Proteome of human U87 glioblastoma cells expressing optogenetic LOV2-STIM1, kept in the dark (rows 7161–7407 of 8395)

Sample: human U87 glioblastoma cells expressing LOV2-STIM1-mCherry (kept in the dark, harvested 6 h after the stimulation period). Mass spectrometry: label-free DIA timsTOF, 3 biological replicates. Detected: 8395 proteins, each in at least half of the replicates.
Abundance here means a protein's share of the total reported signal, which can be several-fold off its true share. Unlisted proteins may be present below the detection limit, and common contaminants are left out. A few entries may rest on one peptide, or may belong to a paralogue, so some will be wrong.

ZNF503: 8.2 ppm; RGS12: 8.2 ppm; CNTNAP4: 8.1 ppm; NFATC3: 8.1 ppm; KCTD18: 8.1 ppm; BCL9: 8.1 ppm; MINDY1: 8.1 ppm; MED13L: 8.1 ppm; COQ8A: 8.1 ppm; RASA4B: 8.1 ppm; BMPR2: 8.1 ppm; NPAT: 8.1 ppm; LAGE3: 8.1 ppm; SNX16: 8.1 ppm; CLK4: 8.1 ppm; ZNF654: 8.1 ppm; ADAT2: 8.1 ppm; FRA10AC1: 8 ppm; QPRT: 8 ppm; GOLGA6C: 8 ppm; TLE1: 8 ppm, found in 2 of 3; SPA17: 8 ppm; ITGB3BP: 8 ppm; TAF11: 8 ppm.
NIPA1: 8 ppm; ATP9B: 8 ppm; AMD1: 8 ppm; STK32C: 7.9 ppm; MRAS: 7.9 ppm; CCDC97: 7.9 ppm; BTBD10: 7.9 ppm; B4GALT3: 7.9 ppm; UBASH3A: 7.9 ppm; SNCA: 7.9 ppm; GOLGA8CP: 7.9 ppm, found in 2 of 3; TMEM219: 7.9 ppm; ELAC1: 7.9 ppm; SNAPC1: 7.9 ppm; TNIK: 7.9 ppm; ATXN1: 7.9 ppm; EEF1AKMT2: 7.9 ppm; TSEN15: 7.9 ppm; NEGR1: 7.9 ppm; PDK2: 7.9 ppm; POLR3E: 7.9 ppm; ZBTB9: 7.9 ppm; DSTYK: 7.9 ppm; ING3: 7.9 ppm.
DOCK6: 7.9 ppm; DCAF11: 7.9 ppm; CPB2: 7.9 ppm; ZFP37: 7.9 ppm; SLC25A14: 7.9 ppm; BBS1: 7.9 ppm; MSANTD2: 7.9 ppm; MUTYH: 7.8 ppm; ZFP64: 7.8 ppm; GPX3: 7.8 ppm; ZNF511: 7.8 ppm; RFXAP: 7.8 ppm; SHQ1: 7.8 ppm; CSTPP1: 7.8 ppm; FAM118A: 7.8 ppm; ABCC3: 7.8 ppm; PIGL: 7.8 ppm; SMPD2: 7.8 ppm; ORAI1: 7.8 ppm; TRIM35: 7.8 ppm; ATP7A: 7.8 ppm; CEND1: 7.8 ppm; CDR2: 7.8 ppm; P2RX7: 7.8 ppm.
SLC9A6: 7.8 ppm; MFSD1: 7.8 ppm; NACC2: 7.8 ppm; ABCC2: 7.8 ppm; SIVA1: 7.8 ppm; BICC1: 7.8 ppm; UNC119: 7.7 ppm; TMOD1: 7.7 ppm; CEP128: 7.7 ppm; GMNN: 7.7 ppm; ESPL1: 7.7 ppm; KIAA1549: 7.7 ppm; WDTC1: 7.7 ppm; RNF4: 7.7 ppm; ZFP1: 7.7 ppm; RILP: 7.7 ppm; TYRO3: 7.7 ppm; TMEM120B: 7.7 ppm; C1orf198: 7.7 ppm; A2ML1: 7.7 ppm; YAE1: 7.7 ppm; XKR8: 7.7 ppm; COX10: 7.7 ppm; FHIT: 7.7 ppm.
KDELR2: 7.7 ppm; SLC36A1: 7.7 ppm; NOTCH1: 7.7 ppm; ZBTB1: 7.7 ppm; PLEKHJ1: 7.7 ppm; DENND1B: 7.7 ppm; NSRP1: 7.7 ppm; ICAM5: 7.6 ppm; PROSER1: 7.6 ppm; TMC7: 7.6 ppm; CD58: 7.6 ppm; FAM210B: 7.6 ppm; CENPM: 7.6 ppm; BDH1: 7.6 ppm; IDS: 7.6 ppm; PARP10: 7.6 ppm; TRAF3IP1: 7.6 ppm; HEMK1: 7.6 ppm; TMEM115: 7.6 ppm; SASS6: 7.5 ppm; RAD51AP1: 7.5 ppm; SIGMAR1: 7.5 ppm; CADPS2: 7.5 ppm; IRF9: 7.5 ppm.
ABHD13: 7.5 ppm; ZDHHC3: 7.5 ppm; BLTP3B: 7.5 ppm; CLYBL: 7.5 ppm; ZNF267: 7.5 ppm; RALGPS2: 7.5 ppm; THAP4: 7.5 ppm; IFT70A: 7.5 ppm; PAWR: 7.5 ppm; IQSEC2: 7.5 ppm; PWWP3A: 7.5 ppm; GPSM2: 7.5 ppm; ELAVL2: 7.5 ppm; HOOK2: 7.4 ppm; ALG14: 7.4 ppm; ENGASE: 7.4 ppm; LUM: 7.4 ppm; ANAPC10: 7.4 ppm; SNRNP35: 7.4 ppm; PLEKHG4: 7.4 ppm; TIPIN: 7.4 ppm; E2F8: 7.4 ppm; ADAM23: 7.4 ppm; PITPNM2: 7.4 ppm.
ULK3: 7.4 ppm; EEIG2: 7.4 ppm; CLDN14: 7.4 ppm; FZD1: 7.4 ppm, found in 2 of 3; ZNF609: 7.4 ppm; ALS2: 7.4 ppm; ICOSLG: 7.4 ppm; PPP1R13B: 7.4 ppm; FHOD3: 7.4 ppm; BTBD9: 7.4 ppm; S100A14: 7.4 ppm; CTBS: 7.4 ppm; MAGED4: 7.4 ppm; TRIM13: 7.3 ppm; CA13: 7.3 ppm; ATP5MC2: 7.3 ppm; ARSK: 7.3 ppm; NAGPA: 7.3 ppm; KBTBD4: 7.3 ppm; TNFRSF1B: 7.3 ppm; EEIG1: 7.3 ppm; ALKBH1: 7.3 ppm; PLCD3: 7.3 ppm; CLASRP: 7.3 ppm.
SOX9: 7.3 ppm; NRN1: 7.3 ppm; GRAMD1B: 7.3 ppm; NPEPL1: 7.3 ppm; PAN3: 7.3 ppm; NFKBIE: 7.3 ppm; CNOT6L: 7.3 ppm; GDPD1: 7.3 ppm; SLC17A5: 7.2 ppm; XYLB: 7.2 ppm; PMAIP1: 7.2 ppm; DHRS13: 7.2 ppm; FBXW9: 7.2 ppm; HACE1: 7.2 ppm; SFXN5: 7.2 ppm; RMND5B: 7.2 ppm; NAP1L5: 7.2 ppm; PTPRS: 7.2 ppm; MAST2: 7.2 ppm; FBXW5: 7.2 ppm; LRRC56: 7.2 ppm, found in 2 of 3; UBR3: 7.2 ppm; ZBTB7B: 7.2 ppm; INPP5F: 7.2 ppm.
OSCP1: 7.2 ppm; TSPAN6: 7.2 ppm; NDUFA1: 7.2 ppm; ERN1: 7.2 ppm; CBR4: 7.2 ppm; LRRC8D: 7.2 ppm; PRDM15: 7.1 ppm; NUDT15: 7.1 ppm; AIRIM: 7.1 ppm; CEP290: 7.1 ppm; HAUS7: 7.1 ppm; PCDH9: 7.1 ppm; TRMT13: 7.1 ppm; JAM3: 7.1 ppm; BMAL1: 7.1 ppm; FSHR: 7.1 ppm; HLA-DMA: 7.1 ppm; RAD54L: 7.1 ppm; SENP2: 7.1 ppm; ALG13: 7.1 ppm; REST: 7.1 ppm; MCFD2: 7.1 ppm; PRPH: 7.1 ppm; PLEKHG5: 7.1 ppm.
ELL2: 7.1 ppm; FKTN: 7.1 ppm; HMGXB4: 7.1 ppm; ELK3: 7.1 ppm; DYSF: 7.1 ppm; B3GNTL1: 7.1 ppm; MKRN1: 7.1 ppm; KANSL1: 7.1 ppm; CHPT1: 7.1 ppm; SFR1: 7 ppm; PPL: 7 ppm; TTC21B: 7 ppm; LRIG2: 7 ppm; TEN1: 7 ppm; NOCT: 7 ppm; DOT1L: 7 ppm; IFIT2: 7 ppm; MDFIC: 7 ppm, found in 2 of 3; FABP1: 7 ppm, found in 2 of 3; SRF: 7 ppm; MAGI3: 7 ppm; RIMS1: 7 ppm, found in 2 of 3; BICRA: 7 ppm; SINHCAF: 6.9 ppm.
TSTD2: 6.9 ppm; SLC25A44: 6.9 ppm; HACD1: 6.9 ppm; SZT2: 6.9 ppm; HABP2: 6.9 ppm; CIAO3: 6.9 ppm; DGLUCY: 6.9 ppm.